modA Molybdenum ABC transporter, molybdenum-binding protein ModA in Staphylococcus aureus

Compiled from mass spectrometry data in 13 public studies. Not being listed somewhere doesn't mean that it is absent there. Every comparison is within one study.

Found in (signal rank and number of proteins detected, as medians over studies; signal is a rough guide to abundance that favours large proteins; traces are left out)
cultured cells: rank 410 of 1200 (11 studies, middle half 350 to 480)

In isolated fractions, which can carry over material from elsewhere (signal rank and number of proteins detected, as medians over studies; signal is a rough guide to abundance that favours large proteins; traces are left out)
cultured cells, culture medium: rank 390 of 1400 (1 study)

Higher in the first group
secreted proteins from Staphylococcus aureus USA300 LAC cultures grown in TSB; 6 h vs 3 h of growth: 3x (n=4)
secreted proteins from Staphylococcus aureus USA300 LAC cultures grown in TSB; 16 h vs 3 h of growth: 3x (n=4)

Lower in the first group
secreted proteins (TCA-precipitated culture supernatant) of Staphylococcus aureus USA300 LAC grown in TSB for 5 h; xdrA mutant vs wild type, mid-exponential phase (5 h): 1.7x (n=3)
S. aureus Newman cultured in TSB; crizotinib (0.5x MIC, 1 h) vs untreated: 1.8x (n=3)
S. aureus Newman cultured in TSB; crizotinib (0.5x MIC, 2 h) vs untreated: 1.9x (n=3)
Staphylococcus aureus USA300 LAC wild-type cells grown in TSB; 500 µM 2,2-dipyridyl (6 h) vs untreated: 2.4x (n=3)